SEC2 (Rab guanine nucleotide exchange factor SEC2) in Saccharomyces cerevisiae

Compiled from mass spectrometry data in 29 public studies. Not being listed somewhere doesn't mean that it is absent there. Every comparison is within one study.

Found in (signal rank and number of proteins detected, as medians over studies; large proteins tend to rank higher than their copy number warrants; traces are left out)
cultured cells; rank 2000 of 3900 (26 studies, middle half 1500 to 2400)

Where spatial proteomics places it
plasma membrane (UniProt gives bud neck and bud tip); yeast cells

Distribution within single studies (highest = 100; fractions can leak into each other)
fractions of cultured cells: ER membranes, Rtn1 immunoisolation 100, whole 46, carbonate-washed membranes 30, crude membranes 26

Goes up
whole-cell homogenate of Saccharomyces cerevisiae (strain SSY122) cells grown in SCD medium; 8 mM DTT (2 h) vs untreated: 2.1-fold (n=3)
whole-cell homogenate of Saccharomyces cerevisiae (strain SSY122) cells grown in SCD medium; 2 ug/ml tunicamycin (3 h) vs untreated: 1.8-fold (n=3)

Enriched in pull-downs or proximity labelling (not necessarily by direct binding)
anti-GFP pull-downs from Saccharomyces cerevisiae cells expressing GFP or GFP-Sgt1; GFP-Sgt1 pull-down vs GFP alone, at 30 °C: 2.9-fold (n=4)
anti-GFP pull-downs from Saccharomyces cerevisiae cells expressing GFP or GFP-Sgt1; GFP-Sgt1 pull-down vs GFP alone, after heat shock at 42 °C for 30 min: 4.3-fold (n=4)

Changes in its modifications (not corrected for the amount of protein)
S171 phosphorylation (P17065): Saccharomyces cerevisiae cells grown in synthetic dextrose complete medium; rapamycin for 1 h vs untreated, in npr1 deletion cells: 1.6-fold higher (n=3)
S175 phosphorylation (P17065): Saccharomyces cerevisiae wild-type cells grown in synthetic dextrose complete medium; nitrogen starvation vs exponential growth, wild type: 1.6-fold lower (n=6)
S179 phosphorylation (P17065): Saccharomyces cerevisiae wild-type cells grown in synthetic dextrose complete medium; nitrogen starvation vs exponential growth, wild type: 1.8-fold higher (n=6)
S515 phosphorylation (P17065): Saccharomyces cerevisiae wild-type cells grown in synthetic dextrose complete medium; nitrogen starvation vs exponential growth, wild type: 1.6-fold higher (n=6)
S524 phosphorylation (P17065): Saccharomyces cerevisiae wild-type cells grown in synthetic dextrose complete medium; nitrogen starvation vs exponential growth, wild type: 2.3-fold lower (n=6)
S542 phosphorylation (P17065): Saccharomyces cerevisiae cells grown in synthetic dextrose complete medium; rapamycin for 1 h vs untreated, in npr1 deletion cells: 1.5-fold lower (n=3)
T405 phosphorylation (P17065): Saccharomyces cerevisiae cells grown in synthetic dextrose complete medium; rapamycin for 1 h vs untreated, in npr1 deletion cells: 2.1-fold higher (n=3)
T724 phosphorylation (P17065): Saccharomyces cerevisiae wild-type cells grown in synthetic dextrose complete medium; nitrogen starvation vs exponential growth, wild type: 1.5-fold lower (n=6)